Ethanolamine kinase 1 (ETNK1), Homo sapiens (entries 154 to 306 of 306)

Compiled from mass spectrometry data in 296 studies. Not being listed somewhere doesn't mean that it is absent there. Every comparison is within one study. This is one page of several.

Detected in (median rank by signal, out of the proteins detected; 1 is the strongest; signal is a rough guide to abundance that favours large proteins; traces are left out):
  SW1990 cells | no. 4700 of 7000 (1 study)
  HMy2.C1R cells | no. 5000 of 7700 (1 study)
  AsPC-1 cells | no. 4600 of 6700 (1 study)
  EBC-1 cells | no. 4800 of 7100 (1 study)
  22Rv1 cells | no. 4900 of 7300 (1 study)
  T-REx-293 cells | no. 4800 of 7100 (2 studies, 3600 to 6100)
  1321N1 cells | no. 6000 of 11000 (1 study)
  Flp-In 293 cells | no. 5100 of 7700 (1 study)
  T-ALL cells | no. 5000 of 7500 (1 study)
  brain endothelial cells | no. 5400 of 8500 (1 study)
  kidney tubular epithelial cells | no. 5800 of 9200 (1 study)
  iPSC-derived cardiomyocytes | no. 6400 of 11000 (1 study)
  KCNR cells | no. 5800 of 8700 (1 study)
  iPSC-derived dopaminergic neurons | no. 5800 of 8800 (1 study)
  HMC3 cells | no. 5600 of 8200 (1 study)
  aortic endothelial cells | no. 5800 of 8600 (1 study)
  HaCaT cells | no. 5800 of 8400 (1 study)
  kidney endothelial cells | no. 5800 of 8500 (1 study)
  lung endothelial cells | no. 5900 of 8500 (1 study)
  foreskin fibroblasts | no. 6000 of 9000 (1 study)
  cardiac endothelial cells | no. 5900 of 8400 (1 study)
  liver endothelial cells | no. 5900 of 8400 (1 study)
  Merkel cell carcinoma xenograft tumor (Homo sapiens with Mus musculus) | no. 6700 of 11000 (1 study)
  colorectal tumor | no. 6900 of 10000 (1 study)

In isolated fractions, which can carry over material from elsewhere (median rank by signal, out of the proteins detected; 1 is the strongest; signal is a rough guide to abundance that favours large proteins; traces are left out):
  Jurkat cells, extracellular vesicles | no. 770 of 3600 (1 study)

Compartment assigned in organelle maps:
  cytosol | NCI-H2009 cells, NCI-H727 cells, A549 cells

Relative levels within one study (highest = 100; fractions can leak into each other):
  HCC38 cells 100, CAL-51 cells 89, SUM149PT cells 87, HCC1419 cells 64, down to MDA-MB-157 cells 34
  RKO cells 100, HT-29 cells 19, induced pluripotent stem cells 13
  Jurkat cells 100, SEM cells 47, MOLT-16 cells 46, HPB-ALL cells 45, down to COG-LL-394h cells 16
  SU.86.86 cells 100, COR-L24 cells 55, TT cells 36, KYSE-270 cells 27
  Jurkat cells 100, HEK293T cells 28, SK-N-AS cells 22, CAL-33 cells 11
  Jurkat cells 100, SK-MEL-147 cells 75, LPS141 cells 58, BLM cells 42, down to MCF7 cells 26
  Panc 10.05 cells 100, MIA PaCa-2 cells 69, AsPC-1 cells 43, SW1990 cells 39, down to PANC-1 cells 19
  RKO cells 100, K562 cells 79, Jurkat cells 39, A549 cells 32, down to LNCaP cells 11
  fractions of HEK293T cells: REEP5-positive ER membrane vesicles 100, microsomes 20, whole 17

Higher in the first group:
  human 22Rv1 prostate cancer cells vs human RWPE-1 benign prostate epithelial cells; 22Rv1 prostate cancer cells vs benign RWPE-1 cells, both in MEM: 1.7x (n=3)
  human A375 melanoma cells; CR-1-31-B (10 nM, 36 h) vs DMSO: 1.9x (n=4)
  primary B cells isolated from human peripheral blood and cultured; EBV infection (2 days) vs uninfected: 2.6x (n=3)
  primary B cells isolated from human peripheral blood and cultured; EBV infection (4 days) vs uninfected: 1.8x (n=3)
  primary B cells isolated from human peripheral blood and cultured; EBV infection (7 days) vs uninfected: 2x (n=3)
  primary B cells isolated from human peripheral blood and cultured; EBV infection (14 days) vs uninfected: 1.9x (n=3)
  human gingival fibroblasts cultured in vitro; HSV-1 infection 36 h vs 0 h: 2x (n=3)
  patient-derived GNS166 glioma stem cells cultured as adherent neural stem cell cultures; 5 µM FRB44 vs untreated: 1.7x (n=4)
  patient-derived GNS166 glioma stem cells cultured as adherent neural stem cell cultures; 5 µM FRB56 vs untreated: 1.7x (n=4)
  human HCC827 lung adenocarcinoma cells; gefitinib-resistant HCC827/GR vs parental HCC827: 2.2x (n=3)
  human HCT116 cells; indisulam (24 h) vs DMSO: 2.1x (n=6)
  cytosolic fraction of human HEK293 cells; MG132 vs untreated, in wild type: 1.9x (n=3)
  human HEK293 cells; MFN2-FLAG re-expression vs MFN2 knockout: 1.7x (n=5)
  human HEK293 cells; AOX expression in COX6B1 knockout vs COX6B1 knockout: 1.6x (n=3)
  human HEK293T cells; MLN4924 (2 µM, 24 h) vs DMSO: 3.9x (n=3)
  human HEK293T cells; chronic heat stress 39 °C for 1 day vs 37 °C, wild type: 2.4x (n=3)
  human HEK293T cells; chronic heat stress 39 °C for 4 days vs 37 °C, wild type: 1.9x (n=3)
  human HEK293T cells; MG132 vs DMSO in complete medium: 3x (n=4)
  human HEK293T cells; MLN4924 vs DMSO in complete medium: 4x (n=4)
  human HEK293T cells; MG132 vs DMSO in cysteine-free medium: 3x (n=4)
  human HEK293T cells; MLN4924 vs DMSO in cysteine-free medium: 2.8x (n=4)
  human HFFF-TERT fibroblasts; MG132 (from 2 h after infection) vs no MG132, in vaccinia virus infection at 12 h: 1.7x (n=3)
  human HMC3 microglial cells; Torin2 (24 h) vs DMSO: 1.5x (n=3)
  human HT-1080 fibrosarcoma cells; elesclomol with CuCl2 vs vehicle (DMSO): 2x (n=3)
  human IMR90 lung fibroblasts; 8 uM Bortezomib (4 h) vs untreated, senescent cells: 1.6x (n=4)
  H9 human embryonic stem cells differentiating into induced neurons by NGN2 induction; day 1 vs day 0 of neuronal differentiation: 1.8x (n=2)
  H9 human embryonic stem cells differentiating into induced neurons by NGN2 induction; day 2 vs day 0 of neuronal differentiation: 1.3x (n=2)
  H9 human embryonic stem cells differentiating into induced neurons by NGN2 induction; day 6 vs day 0 of neuronal differentiation: 1.4x (n=2)
  human induced pluripotent stem cells 201B7 vs human dermal fibroblasts HDF1388 in culture; iPSC 201B7 vs parental dermal fibroblasts: 11x (n=3)
  human iPSC-derived endothelial cells vs human induced pluripotent stem cells; iPSC-derived endothelial cells (day 21) vs undifferentiated iPSCs: 3x (n=3)
  human K029A melanoma cells; chronic BRAF-inhibitor resistant vs parental, both DMSO-treated: 1.4x (n=3)
  IL-2 expanded human MAIT cells isolated from blood and cultured; stimulation (anti-CD3/CD28, IL-12, IL-18, 18 h) vs IL-2 only: 2.1x (n=4)
  human OPM2 multiple myeloma cells; 3 nM carfilzomib (16 h) vs DMSO: 1.5x (n=3)
  pancreatic cells differentiated in vitro from human embryonic stem cell line HUES8; day 59 duct-like organoids vs day 13 pancreatic progenitors: 1.6x (n=3)
  human PC3 prostate cancer cells vs human RWPE-1 benign prostate epithelial cells; PC3 prostate cancer cells vs benign RWPE-1 cells, both in MEM: 2.7x (n=3)
  laser-microdissected cells from formalin-fixed prostate tissue of a patient with signet ring cell carcinoma; signet ring carcinoma cells vs non-cancerous epithelial cells: quantified only in signet ring cells (n=3)
  in vitro differentiated human SGBS adipocytes; 10 µM TBBPS vs DMSO (4 days): 1.6x (n=4)
  human TIG-3 diploid fibroblasts; c-Myc transformed vs hTERT/SV40 immortalized: 1.8x (n=4)
  human TIG-3 diploid fibroblasts; H-RAS G12V transformed vs hTERT/SV40 immortalized: 2.3x (n=4)
  human U2OS cells; EL133 vs DMSO: 2x (n=4)
  human U2OS cells; EL133 vs Bardoxolone: 2.2x (n=4)
  human UM-Chor1 chordoma cells expressing Cas9; TBXT-inhibiting DARPin D4 vs control DARPin E3_5, both with non-targeting sgRNA: 2x (n=3)
  human UM-Chor1 chordoma cells expressing Cas9; TBXT-inhibiting DARPin D4 vs control DARPin E3_5, both with IGFBP3 knockout: 1.8x (n=3)

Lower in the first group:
  human A549 lung adenocarcinoma cells; bleomycin (60 ug/mL, 72 h) vs DMSO control: 1.7x (n=5)
  human A549-ACE2 cells; DZNep vs vehicle, mock-infected: 1.6x (n=4)
  human Calu-3 lung adenocarcinoma cells; alpha variant SARS-CoV-2 (3 days) vs not infected: 1.3x (n=3)
  human Calu-3 lung adenocarcinoma cells; ancestral SARS-CoV-2 (7 days) vs UV-inactivated ancestral virus: 1.4x (n=3)
  human Calu-3 lung adenocarcinoma cells; ancestral SARS-CoV-2 (7 days) vs not infected: 1.3x (n=3)
  differentiated epithelial cells of human colon organoids grown in vitro vs stem cells of human colon organoids grown in vitro; differentiated cells vs stem cells: 1.7x (n=3)
  cultured human cells (FamC set); Torin vs DMSO: 1.6x (n=4)
  cultured human cells (FamB set); Torin vs DMSO: 1.6x (n=4)
  cultured human cells; FBL knockdown vs scrambled control, 48 h: 1.5x (n=3)
  cultured human cells; FBL knockdown vs scrambled control, 96 h: 1.5x (n=3)
  embryoid bodies differentiated from human hi12 iPSCs vs human hi12 induced pluripotent stem cells; embryoid bodies vs iPSCs: 1.5x (n=3)
  embryoid bodies differentiated from human H9 embryonic stem cells vs human H9 embryonic stem cells; embryoid body differentiation vs undifferentiated stem cells: 1.5x (n=3)
  embryoid bodies differentiated from human HS980 embryonic stem cells vs human HS980 embryonic stem cells; embryoid body differentiation vs undifferentiated stem cells: 1.5x (n=3)
  human HEK293 cells; BI03058451 (1 µM, 24 h) vs DMSO: 2.5x (n=3)
  human HEK293 cells; cycloheximide (100 µg/ml, 24 h) vs DMSO: 2.5x (n=3)
  human HEK293 cells; CC-885 (1 µM, 24 h) vs DMSO: 2.1x (n=3)
  human HEK293 cells; COX6B1 knockout vs wild type: 1.5x (n=3)
  human HEK293 cells; ATP5F1B knockout vs wild type: 1.7x (n=3)
  human HEK cells with inducible His-tagged SPG7; doxycycline-induced SPG7 E409Q vs uninduced (DMSO): 1.8x (n=5)
  human HEK293T cells; NDUFAF4 knockout vs wild type: 2x (n=3)
  human HEK293T cells; NDUFB3 knockout vs wild type: 1.8x (n=3)
  human HEK293T cells; NDUFB10 knockout vs wild type: 1.7x (n=3)
  human HEK293T cells; NDUFS2 knockout vs wild type: 1.5x (n=3)
  human HEK293T cells; TIMMDC1 knockout vs wild type: 1.5x (n=3)
  human HepG2 hepatoma cells; diclofenac vs DMSO vehicle: 1.7x (n=3)
  human Huh7 hepatoma cells; MERS-CoV infection (24 h) vs mock: 1.6x (n=3)
  human Huh7.5 hepatoma cells transduced with lentivirus; Zika virus infection vs mock, in empty-vector control cells: 11x (n=4)
  human Huh7.5 hepatoma cells transduced with lentivirus; dengue virus 2 infection vs mock, in empty-vector control cells: 4x (n=5)
  induced hepatocytes differentiated from human iPSCs in culture vs human induced pluripotent stem cells; induced hepatocytes vs iPSCs, both control: quantified only in iPSC control (n=5)
  H9 human embryonic stem cells differentiating into induced neurons by NGN2 induction; day 8 vs day 0 of neuronal differentiation: 1.3x (n=2)
  H9 human embryonic stem cells differentiating into induced neurons by NGN2 induction; day 10 vs day 0 of neuronal differentiation: 1.6x (n=2)
  human induced pluripotent stem cells differentiated into keratinocytes in culture; day 17 of differentiation vs day 0: 1.7x (n=5)
  human KOLF2.1J iPSCs differentiated into neurons in culture; day 3 of neuronal differentiation vs undifferentiated iPSCs: 1.5x (n=5)
  human KOLF2.1J iPSCs differentiated into neurons in culture; day 7 of neuronal differentiation vs undifferentiated iPSCs: 2.4x (n=5)
  human KOLF2.1J iPSCs differentiated into neurons in culture; day 10 of neuronal differentiation vs undifferentiated iPSCs: 2.3x (n=5)
  human KOLF2.1J iPSCs differentiated into neurons in culture; day 14 of neuronal differentiation vs undifferentiated iPSCs: 3.2x (n=5); this study has 2 more such comparisons
  human Ff-I01 iPSCs differentiated into hepatocyte-like cells in 2D culture; day 11 of differentiation vs day 0 iPSCs: 1.8x (n=3)
  human Ff-I01 iPSCs differentiated into hepatocyte-like cells in 2D culture; day 13 of differentiation vs day 0 iPSCs: 2.5x (n=3)
  human Ff-I01 iPSCs differentiated into hepatocyte-like cells in 2D culture; day 17 of differentiation vs day 0 iPSCs: 4.2x (n=2)
  human Ff-I01 iPSCs differentiated into hepatocyte-like cells in 2D culture; day 21 of differentiation vs day 0 iPSCs: 3.4x (n=3)
  human K029A melanoma cells; pitavastatin (24 h) vs DMSO, in BRAF-inhibitor resistant cells: 1.4x (n=3)
  human LNCaP cells; compound T (48 h) vs DMSO: 4x (n=3)
  human MCF7 breast cancer cells; tamoxifen-resistant (TAMR) vs parental, both serum-starved and unstimulated: 2.2x (n=3)
  human MCF7 breast cancer cells; tamoxifen-resistant (TAMR) cells with 4-hydroxytamoxifen vs parental cells in normal medium: 2.1x (n=3)
  human MDA-MB-231 breast cancer cells; palbociclib (7 days) vs DMSO, in serum-containing medium: 1.4x (n=2)
  human MM.1S multiple myeloma cells; E14 (1 µM, 18 h) vs DMSO: 3.9x (n=4)
  human MV4-11 leukemia cells; PROTAC 5a1 plus PROTAC 43 (100 nM each, 5 h) vs DMSO: 1.9x (n=4)
  human NCI-H1944 lung adenocarcinoma cells; IFN-γ (24 h) vs no IFN-γ, both with negative control siRNA: 1.4x (n=3)
  human NCI-H1944 lung adenocarcinoma cells; IFN-γ (48 h) vs no IFN-γ, both with negative control siRNA: 1.7x (n=3)
  human NCI-H1944 lung adenocarcinoma cells; IFN-γ (24 h) vs no IFN-γ, both with PTP4A1 siRNA: 1.4x (n=3)
  human NCI-H1944 lung adenocarcinoma cells; IFN-γ (48 h) vs no IFN-γ, both with PTP4A1 siRNA: 1.6x (n=3)
  hSYN1::dTomato-positive cells FACS-sorted from telencephalic organoids grown from human H9 dual reporter stem cells; day 120 vs day 40 in hSYN1::dTomato+ neurons: 1.7x (n=3)
  human PaTu-8902 pancreatic cancer cells; 500 nM brequinar (24 h) vs DMSO: 1.7x (n=3)
  human PaTu-8902 pancreatic cancer cells; 5 uM brequinar (24 h) vs DMSO: 2x (n=3)
  human PaTu-8902 pancreatic cancer cells; 500 nM brequinar (7 days) vs DMSO: 1.7x (n=3)
  human PaTu-8902 pancreatic cancer cells; 5 uM brequinar (7 days) vs DMSO: 1.6x (n=3)
  human PaTu-8988T pancreatic cancer cells; 500 nM brequinar (24 h) vs DMSO: 2.1x (n=3)
  human PaTu-8988T pancreatic cancer cells; 5 uM brequinar (24 h) vs DMSO: 2.1x (n=3)
  human PC3 cells; compound T (48 h) vs DMSO: 4.7x (n=3)
  human PC-3 prostate cancer cells; β-boswellic acid (50 µM, 48 h) vs untreated: 2x (n=3)
  primary human hepatocytes in culture; diclofenac (6 h) vs untreated: 2.6x (n=3)
  human ReNcell neural stem cells differentiated into neurons; day 3 vs day 0 of neuronal induction, 2D culture: 2.4x (n=2)
  human ReNcell neural stem cells differentiated into neurons; day 8 vs day 0 of neuronal induction, 2D culture: 4.5x (n=2)
  human ReNcell neural stem cells differentiated into neurons; day 18 vs day 0 of neuronal induction, 2D culture: 4.6x (n=2)
  human ReNcell neural stem cells differentiated into neurons; day 3 vs day 0 of neuronal induction, 3D culture: 1.6x (n=2); this study has 2 more such comparisons
  human SH-SY5Y neuroblastoma cells; FT671 vs DMSO, undifferentiated: 2.6x (n=3)
  human SU-DHL-6 diffuse large B cell lymphoma cells; EZH2 inhibitor vs DMSO: 1.7x (n=4)
  human SW620 colorectal cancer cells; oxaliplatin vs untreated, both with scramble siRNA: quantified only in siScramble (n=3)
  human SW620 colorectal cancer cells; oxaliplatin vs untreated, both with OGT knockdown: quantified only in siOGT (n=3)
  PMA-differentiated human THP-1 macrophages; MVA infection (12 h) vs mock-infected (12 h): 2.3x (n=2)
  PMA-differentiated human THP-1 macrophages; MVA infection with cytosine arabinoside (12 h) vs mock-infected (12 h): 2.2x (n=2)

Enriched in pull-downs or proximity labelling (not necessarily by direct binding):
  RNA-binding protein pull-downs from human Jurkat T cells co-incubated with EVs from RBE cells; EV RNA-tagged pull-down vs control, 5 h co-incubation: quantified only in EV RNA 5 h (n=3)

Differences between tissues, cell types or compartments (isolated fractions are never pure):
  Homo sapiens; foreskin fibroblasts vs HS980 embryonic stem cells: 1.5x lower (n=3)
  Homo sapiens; RKO cells vs iPSCs: 7.7x higher (n=3)

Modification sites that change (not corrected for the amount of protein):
  K172 ubiquitination (GlyGly-Lys) (Q9HBU6): human A549-ACE2 cells; SARS-CoV-2 infection (24 h) vs mock: 2.7x lower (n=4)